## Homo sapiens WASP homolog-associated protein with actin, membranes and microtubules (WHAMM)

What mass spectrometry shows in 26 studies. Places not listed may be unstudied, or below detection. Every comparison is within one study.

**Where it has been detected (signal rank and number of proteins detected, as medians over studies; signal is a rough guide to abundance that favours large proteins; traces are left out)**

femoral artery	no. 110 of 3600 (1 study)
breast	no. 1800 of 2600 (1 study)
embryoid bodies	no. 2700 of 4700 (1 study)
HFFF-TERT fibroblasts (Homo sapiens with human cytomegalovirus)	no. 4000 of 7300 (1 study)
PANC-1 cells	no. 4500 of 8600 (1 study)
KBM-7 cells	no. 4300 of 7500 (1 study)
fibroblasts (Homo sapiens with Murine respirovirus)	no. 4800 of 7300 (1 study)
BT-20 cells	no. 5100 of 8100 (1 study)
fibroblasts	no. 4900 of 7300 (1 study)
prefrontal cortex	no. 5600 of 8500 (1 study)
MDA-MB-231 cells	no. 5400 of 8000 (2 studies, 4500 to 6400)
HMC3 cells	no. 5700 of 8200 (1 study)
NCI-H929 cells	no. 5800 of 8500 (1 study)
HEK293 cells	no. 6400 of 10000 (2 studies, 6000 to 6700)
SK-MEL-28 cells	no. 7200 of 11000 (1 study)
Huh7 cells	no. 7500 of 11000 (1 study)

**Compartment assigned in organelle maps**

cytosol	HEK293 cells

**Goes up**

FBL knockdown vs scrambled control, 48 h [cultured human cells]: 1.3× (n=3)
FBL knockdown vs scrambled control, 96 h [cultured human cells]: 1.6× (n=3)
auxin-induced UPF1 depletion (6 h) vs DMSO [human HCT116 cells with auxin-inducible degron-tagged UPF1]: 2.6× (n=4)
auxin-induced UPF1 depletion (12 h) vs DMSO [human HCT116 cells with auxin-inducible degron-tagged UPF1]: 3.3× (n=3)
auxin-induced UPF1 depletion (15 h) vs DMSO [human HCT116 cells with auxin-inducible degron-tagged UPF1]: 5× (n=5)
auxin-induced UPF1 depletion (18 h) vs DMSO [human HCT116 cells with auxin-inducible degron-tagged UPF1]: 3.1× (n=5)
auxin-induced UPF1 depletion (24 h) vs DMSO [human HCT116 cells with auxin-inducible degron-tagged UPF1]: 3.4× (n=4)
Torin2 (24 h) vs DMSO [human HMC3 microglial cells]: 5× (n=3)
DMAG-17 (3 days) vs untreated [proliferative early-passage human IMR90 lung fibroblasts]: 2× (n=3)
erdafitinib-resistant vs parental [human JMSU1 bladder cancer cells]: 1.7× (n=3)
tRNALeu(TAA) transfection vs no tRNA, both with 100 nM camptothecin [human TOV-112D ovarian cancer cells treated with transfection reagent]: 1.8× (n=3)

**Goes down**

iPSC 201B7 vs parental dermal fibroblasts [human induced pluripotent stem cells 201B7 vs human dermal fibroblasts HDF1388 in culture]: quantified only in Fibroblasts (n=3)
passage 0 vs day 17 of differentiation [human induced pluripotent stem cells differentiated into keratinocytes in culture]: 1.5× (n=5)
compound T (48 h) vs DMSO [human LNCaP cells]: 1.7× (n=3)

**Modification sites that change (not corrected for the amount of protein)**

S181 phosphorylation (Q8TF30): 10% serum (10 min) vs untreated [human HaCaT cells]: 3.1× lower (n=4)